Proteins in extracellular vesicles from unmodified human ASC52telo mesenchymal stem cells [1-218 of 3709]

ASC52telo is a human adipose-derived mesenchymal stem cell line immortalized with telomerase (hTERT). Vesicles were collected from medium conditioned for 48 hours under serum-free culture. They were cleared of debris and larger particles, then pelleted by ultracentrifugation at 100,000×g. The cells carried no genetic modification.

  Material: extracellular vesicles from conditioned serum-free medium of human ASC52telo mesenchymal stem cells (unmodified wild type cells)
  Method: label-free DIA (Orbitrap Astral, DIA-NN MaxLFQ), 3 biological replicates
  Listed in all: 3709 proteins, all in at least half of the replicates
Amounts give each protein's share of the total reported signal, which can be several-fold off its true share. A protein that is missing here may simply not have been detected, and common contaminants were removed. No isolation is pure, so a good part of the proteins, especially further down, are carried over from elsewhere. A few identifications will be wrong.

gene_name	protein	abundance (%)	annotated_in
FN1	Fibronectin	7.7	secreted and extracellular space
PTX3	Pentraxin-related protein PTX3	3.1	secreted
COL1A2	Collagen alpha-2(I) chain	2.6	secreted and extracellular space
COL1A1	Collagen alpha-1(I) chain	2.1	secreted and extracellular space
EFEMP1	EGF-containing fibulin-like extracellular matrix protein 1	1.5	secreted and extracellular space
VIM	Vimentin	1.5	cytoplasm and cytoskeleton
PCOLCE	Procollagen C-endopeptidase enhancer 1	1.5	secreted
MMP2	72 kDa type IV collagenase	1.4	secreted and extracellular space
COL6A3	Collagen alpha-3(VI) chain	1.3	secreted and extracellular space
C1S	Complement C1s subcomponent	1.2	secreted and cell surface
TIMP1	Metalloproteinase inhibitor 1	1	secreted
ACTG1/ACTB	Actin, cytoplasmic 2	1	cytoplasm and cytoskeleton
C1R	Complement C1r subcomponent	0.99	secreted and cell surface
TGFBI	Transforming growth factor-beta-induced protein ig-h3	0.94	secreted and extracellular space
COL6A1	Collagen alpha-1(VI) chain	0.91	secreted and extracellular space
TIMP2	Metalloproteinase inhibitor 2	0.88	secreted
H2BC12L/H2BC14/H2BC21/…	Histone H2B type F-S	0.86	nucleus and chromosome
C3	Complement C3	0.84	secreted and cell surface
LGALS3BP	Galectin-3-binding protein	0.83	secreted and extracellular space
DCN	Decorin	0.82	secreted and extracellular space
SPARC	SPARC	0.77	secreted and extracellular space
HAPLN1	Hyaluronan and proteoglycan link protein 1	0.74	secreted and extracellular space
SERPINE2	Glia-derived nexin	0.73	secreted and extracellular space
COL6A2	Collagen alpha-2(VI) chain	0.69	secreted and extracellular space
QSOX1	Sulfhydryl oxidase 1	0.68	Golgi and secreted
RRBP1	Ribosome-binding protein 1	0.64	endoplasmic reticulum
IGFBP7	Insulin-like growth factor-binding protein 7	0.64	secreted
LAMB1	Laminin subunit beta-1	0.63	secreted and extracellular space
LAMA4	Laminin subunit alpha-4	0.63	secreted and extracellular space
IGFBP6	Insulin-like growth factor-binding protein 6	0.62	secreted
LAMC1	Laminin subunit gamma-1	0.6	secreted and extracellular space
H2AX	Histone H2AX	0.59	nucleus and chromosome
TPM1	Tropomyosin alpha-1 chain	0.59	cytoplasm and cytoskeleton
IGFBP3	Insulin-like growth factor-binding protein 3	0.58	secreted and nucleus
PPIB	Peptidyl-prolyl cis-trans isomerase B	0.57	virion and endoplasmic reticulum
COL3A1	Collagen alpha-1(III) chain	0.56	secreted and extracellular space
POSTN	Periostin	0.52	Golgi and secreted
PDIA3	Protein disulfide-isomerase A3	0.51	endoplasmic reticulum and melanosome
FBLN1	Fibulin-1	0.51	secreted and extracellular space
ANXA2/ANXA2P2	Annexin A2	0.49	secreted and extracellular space
ABI3BP	Target of Nesh-SH3	0.49	secreted
H4C1	Histone H4	0.48	nucleus and chromosome
B2M	Beta-2-microglobulin	0.47	secreted and cell surface
HSPA5	Endoplasmic reticulum chaperone BiP	0.47	endoplasmic reticulum and melanosome
FSTL1	Follistatin-related protein 1	0.46	secreted
SPOCK1	Testican-1	0.45	secreted and extracellular space
THBS1	Thrombospondin-1	0.44	secreted and cell surface
SERPINE1	Plasminogen activator inhibitor 1	0.44	secreted
CALR	Calreticulin	0.43	endoplasmic reticulum and cytoplasm
ACAN	Aggrecan core protein	0.43	secreted and extracellular space
COL12A1	Collagen alpha-1(XII) chain	0.42	secreted and extracellular space
CLU	Clusterin	0.42	secreted and cytoplasm
ITGBL1	Integrin beta-like protein 1	0.42	secreted
LDHA	L-lactate dehydrogenase A chain	0.39	cytoplasm
OLFML3	Olfactomedin-like protein 3	0.38	secreted
MFGE8	Lactadherin	0.38	membrane and secreted
LMNA	Prelamin-A/C	0.35	nucleus and nucleoplasm
TPM4	Tropomyosin alpha-4 chain	0.34	cytoplasm and cytoskeleton
SERPING1	Plasma protease C1 inhibitor	0.34	secreted
IGFBP4	Insulin-like growth factor-binding protein 4	0.34	secreted
FLNA	Filamin-A	0.34	cytoplasm and cell cortex
GPC1	Glypican-1	0.34	cell membrane and endosome
COL4A2	Collagen alpha-2(IV) chain	0.33	secreted and extracellular space
VCAN	Versican core protein	0.33	secreted and extracellular space
BGN	Biglycan	0.33	secreted and extracellular space
FBN1	Fibrillin-1	0.32	secreted and extracellular space
GAPDH	Glyceraldehyde-3-phosphate dehydrogenase	0.31	cytoplasm and cytosol
EDIL3	EGF-like repeat and discoidin I-like domain-containing protein 3	0.3	secreted
SVEP1	Sushi, von Willebrand factor type A, EGF and pentraxin domain-containing protein 1	0.27	secreted and nucleus
ACTN1	Alpha-actinin-1	0.27	cytoplasm and cytoskeleton
HSPG2	Basement membrane-specific heparan sulfate proteoglycan core protein	0.27	secreted and extracellular space
HSP90B1/HSP90B2P	Endoplasmin	0.26	endoplasmic reticulum and sarcoplasmic reticulum lumen
H3-7/H3-3A/H3C1/…	Histone H3-7	0.26	nucleus and chromosome
COL5A2	Collagen alpha-2(V) chain	0.26	secreted and extracellular space
UBB/UBC/RPS27A/…	Polyubiquitin-B	0.26	cytoplasm and nucleus
ECM1	Extracellular matrix protein 1	0.25	secreted and extracellular space
ACTA2/ACTA1/ACTG2/…	Actin, aortic smooth muscle	0.25	cytoplasm and cytoskeleton
ENO1	Alpha-enolase	0.25	cytoplasm and cell membrane
FST	Follistatin	0.25	secreted and nucleus
HTRA1	Serine protease HTRA1	0.24	cell membrane and secreted
ACTN4	Alpha-actinin-4	0.24	nucleus and cytoplasm
P4HB	Protein disulfide-isomerase	0.22	endoplasmic reticulum and melanosome
LUM	Lumican	0.22	secreted and extracellular space
FLNC	Filamin-C	0.22	cytoplasm and membrane
LOX	Protein-lysine 6-oxidase	0.22	secreted and extracellular space
PPIA	Peptidyl-prolyl cis-trans isomerase A	0.21	cytoplasm and secreted
PFN1	Profilin-1	0.21	cytoplasm and cytoskeleton
SDCBP	Syntenin-1	0.21	cell junction and focal adhesion
C4A/C4B	Complement C4-A	0.2	secreted and synapse
EEF1A1/EEF1A1P5	Elongation factor 1-alpha 1	0.2	cytoplasm and nucleus
PKM	Pyruvate kinase PKM	0.19	cytoplasm and nucleus
CLEC11A	C-type lectin domain family 11 member A	0.19	cytoplasm and secreted
CD63	CD63 antigen	0.19	cell membrane and lysosome
CCN3	CCN family member 3	0.19	secreted and cytoplasm
CTSB	Cathepsin B	0.19	lysosome and melanosome
H3-3A	Histone H3.3	0.19	nucleus and chromosome
RPL10A	Large ribosomal subunit protein uL1	0.18	cytoplasm
STC2	Stanniocalcin-2	0.18	secreted
ENPP2	Autotaxin	0.18	secreted
CTSL	Procathepsin L	0.18	lysosome and apical cell membrane
SERPINH1	Serpin H1	0.18	endoplasmic reticulum
YWHAE	14-3-3 protein epsilon	0.18	nucleus and cytoplasm
NID1	Nidogen-1	0.17	secreted and extracellular space
SRGN	Serglycin	0.17	cytoplasmic granule and cytolytic granule
CCDC80	Coiled-coil domain-containing protein 80	0.17	secreted and extracellular space
HEXB	Beta-hexosaminidase subunit beta	0.17	lysosome and cytoplasmic vesicle
LGALS1	Galectin-1	0.16	secreted and extracellular space
GSN	Gelsolin	0.16	cytoplasm and cytoskeleton
COL5A1	Collagen alpha-1(V) chain	0.16	secreted and extracellular space
TXNRD1	Thioredoxin reductase 1, cytoplasmic	0.16	cytoplasm and nucleus
FBLN5	Fibulin-5	0.16	secreted and extracellular space
PAMR1	Inactive serine protease PAMR1	0.16	secreted
AGRN	Agrin	0.16	secreted and extracellular space
CST3	Cystatin-C	0.16	secreted
CD81	CD81 antigen	0.15	cell membrane and basolateral cell membrane
S100A6	Protein S100-A6	0.15	nucleus and cytoplasm
CHRDL1	Chordin-like protein 1	0.15	secreted
TPI1	Triosephosphate isomerase	0.15	cytoplasm
COL4A1/COL4A5	Collagen alpha-1(IV) chain	0.15	secreted and extracellular space
TNFRSF11B	Tumor necrosis factor receptor superfamily member 11B	0.15	secreted
HSPA9	Stress-70 protein, mitochondrial	0.15	mitochondrion and nucleus
NUCB1	Nucleobindin-1	0.15	Golgi and cytoplasm
SPTBN2/SPTBN1/SPTBN4/…	Spectrin beta chain, non-erythrocytic 2	0.15	cytoplasm and cytoskeleton
HSP90AB1	Heat shock protein HSP 90-beta	0.14	cytoplasm and melanosome
AHNAK	Neuroblast differentiation-associated protein AHNAK	0.14	nucleus
PSMA7	Proteasome subunit alpha type-7	0.14	cytoplasm and nucleus
LOXL2	Lysyl oxidase homolog 2	0.14	secreted and extracellular space
COPA	Coatomer subunit alpha	0.14	cytoplasm and Golgi
HSP90AA1	Heat shock protein HSP 90-alpha	0.14	nucleus and cytoplasm
ANXA1	Annexin A1	0.14	nucleus and cytoplasm
SRPX	Sushi repeat-containing protein SRPX	0.14	cell surface
PSMA1	Proteasome subunit alpha type-1	0.14	cytoplasm and nucleus
APP	Amyloid-beta precursor protein	0.14	cell membrane and membrane
ANXA5	Annexin A5	0.14	
SCUBE3	Signal peptide, CUB and EGF-like domain-containing protein 3	0.14	secreted and cell surface
LAMA5	Laminin subunit alpha-5	0.13	secreted and extracellular space
CD59	CD59 glycoprotein	0.13	cell membrane and secreted
MAMDC2	MAM domain-containing protein 2	0.13	secreted and extracellular space
ALDOA	Fructose-bisphosphate aldolase A	0.13	cytoplasm and myofibril
ARPC4	Actin-related protein 2/3 complex subunit 4	0.13	cytoplasm and cytoskeleton
APOE	Apolipoprotein E	0.13	secreted and extracellular space
MMP3	Stromelysin-1	0.13	secreted and extracellular space
TUBA4A/TUBA8/TUBA3E/…	Tubulin alpha-4A chain	0.12	cytoplasm and cytoskeleton
NPM1	Nucleophosmin	0.12	nucleus and nucleolus
TNC	Tenascin	0.12	secreted and extracellular space
TXN	Thioredoxin	0.12	nucleus and cytoplasm
S100A4	Protein S100-A4	0.12	secreted and nucleus
YWHAZ	14-3-3 protein zeta/delta	0.12	cytoplasm and melanosome
HSPA8	Heat shock cognate 71 kDa protein	0.11	cytoplasm and melanosome
PGK1	Phosphoglycerate kinase 1	0.11	cytoplasm and cytosol
LTBP2	Latent-transforming growth factor beta-binding protein 2	0.11	secreted and extracellular space
FLNB	Filamin-B	0.11	cytoplasm and cell cortex
HSPB1	Heat shock protein beta-1	0.11	cytoplasm and nucleus
PSMA4	Proteasome subunit alpha type-4	0.11	cytoplasm and nucleus
EPRS1	Bifunctional glutamate/proline--tRNA ligase	0.11	cytoplasm and cytosol
VCP	Transitional endoplasmic reticulum ATPase	0.11	cytoplasm and cytosol
TAF15	TATA-binding protein-associated factor 2N	0.11	nucleus and cytoplasm
SEPTIN11/SEPTIN8/SEPTIN6	Septin-11	0.11	cytoplasm and cytoskeleton
EFEMP2	EGF-containing fibulin-like extracellular matrix protein 2	0.11	secreted and extracellular space
HNRNPA2B1	Heterogeneous nuclear ribonucleoproteins A2/B1	0.11	nucleus and nucleoplasm
NID2	Nidogen-2	0.1	secreted and extracellular space
PXDN	Peroxidasin homolog	0.1	secreted and extracellular space
FKBP10	Peptidyl-prolyl cis-trans isomerase FKBP10	0.1	endoplasmic reticulum
PIK3C3	Phosphatidylinositol 3-kinase catalytic subunit type 3	0.1	midbody and late endosome
TRAP1	Heat shock protein 75 kDa, mitochondrial	0.1	mitochondrion
CALU	Calumenin	0.1	endoplasmic reticulum and Golgi
CLEC3B	Tetranectin	0.1	secreted
SSC5D	Soluble scavenger receptor cysteine-rich domain-containing protein SSC5D	0.1	secreted and cytoplasm
SOD3	Extracellular superoxide dismutase [Cu-Zn]	0.1	secreted and extracellular space
PSAP	Prosaposin	0.1	lysosome and secreted
CD44	CD44 antigen	0.1	cell membrane and cell projection
PSMB1	Proteasome subunit beta type-1	0.1	cytoplasm and nucleus
ACTR2	Actin-related protein 2	0.099	cytoplasm and cytoskeleton
PDIA4	Protein disulfide-isomerase A4	0.098	endoplasmic reticulum and melanosome
PTMS	Parathymosin	0.098	
EMILIN2	EMILIN-2	0.096	secreted and extracellular space
SCRN1	Secernin-1	0.095	cytoplasm
MFAP2	Microfibrillar-associated protein 2	0.095	secreted and extracellular space
PDIA6	Protein disulfide-isomerase A6	0.095	endoplasmic reticulum and cell membrane
LTBP1	Latent-transforming growth factor beta-binding protein 1	0.095	secreted and extracellular space
PSMA3	Proteasome subunit alpha type-3	0.093	cytoplasm and nucleus
EEF2	Elongation factor 2	0.092	cytoplasm and nucleus
PSMA6	Proteasome subunit alpha type-6	0.092	cytoplasm and nucleus
CAPN1	Calpain-1 catalytic subunit	0.092	cytoplasm and cell membrane
EMILIN1	EMILIN-1	0.091	secreted and extracellular space
ARPC3	Actin-related protein 2/3 complex subunit 3	0.089	cytoplasm and cytoskeleton
SERPINF1	Pigment epithelium-derived factor	0.089	secreted and melanosome
PRDX4	Peroxiredoxin-4	0.088	cytoplasm and endoplasmic reticulum
PABPC1/PABPC1L	Polyadenylate-binding protein 1	0.086	cytoplasm and stress granule
TPM3	Tropomyosin alpha-3 chain	0.086	cytoplasm and cytoskeleton
LGALS3	Galectin-3	0.085	cytoplasm and nucleus
SNRNP70	U1 small nuclear ribonucleoprotein 70 kDa	0.084	nucleus and nucleoplasm
PSMB3	Proteasome subunit beta type-3	0.084	cytoplasm and nucleus
ELAVL1	ELAV-like protein 1	0.084	cytoplasm and nucleus
ABCE1	ATP-binding cassette sub-family E member 1	0.082	cytoplasm and mitochondrion
LAMA2	Laminin subunit alpha-2	0.081	secreted and extracellular space
PSMA5	Proteasome subunit alpha type-5	0.079	cytoplasm and nucleus
DYNC1H1	Cytoplasmic dynein 1 heavy chain 1	0.078	cytoplasm and cytoskeleton
CNOT1	CCR4-NOT transcription complex subunit 1	0.078	cytoplasm and p-body
TPM2	Tropomyosin beta chain	0.077	cytoplasm and cytoskeleton
PSMB2	Proteasome subunit beta type-2	0.076	cytoplasm and nucleus
HNRNPA1L3/HNRNPA1	Heterogeneous nuclear ribonucleoprotein A1-like 3	0.075	
PCOLCE2	Procollagen C-endopeptidase enhancer 2	0.075	secreted
SPTAN1	Spectrin alpha chain, non-erythrocytic 1	0.074	cytoplasm and cytoskeleton
INHBA	Inhibin beta A chain	0.072	secreted
THBS2	Thrombospondin-2	0.072	
LAMA1	Laminin subunit alpha-1	0.071	secreted and extracellular space
PLEC	Plectin	0.071	cytoplasm and cytoskeleton
SFN	14-3-3 protein sigma	0.071	cytoplasm and nucleus
NHERF2	Na(+)/H(+) exchange regulatory cofactor NHE-RF2	0.07	endomembrane system and nucleus
LDHB	L-lactate dehydrogenase B chain	0.07	cytoplasm and mitochondrion
NPC2	NPC intracellular cholesterol transporter 2	0.07	secreted and endoplasmic reticulum
CLSTN1	Calsyntenin-1	0.069	postsynaptic cell membrane and endoplasmic reticulum
AEBP1	Adipocyte enhancer-binding protein 1	0.069	secreted and cytoplasm
TPR	Nucleoprotein TPR	0.069	nucleus and nuclear pore complex
THY1	Thy-1 membrane glycoprotein	0.068	cell membrane
CTSD	Cathepsin D	0.067	lysosome and melanosome
KRT18	Keratin, type I cytoskeletal 18	0.067	nucleus and cytoplasm

Values are each protein's percentage share of the total vesicle protein signal, not absolute amounts. Secreted and matrix proteins lead the list: fibronectin, type I and VI collagens, pentraxin-3, MMP2, TIMPs, laminins and IGF-binding proteins. This is typical of a high-speed pellet from mesenchymal cell conditioned medium, which co-isolates extracellular matrix and soluble secreted proteins along with vesicles. Complement C1r, C1s and C3 and the cartilage-type proteins aggrecan and HAPLN1 are also prominent, reflecting what these stromal cells secrete.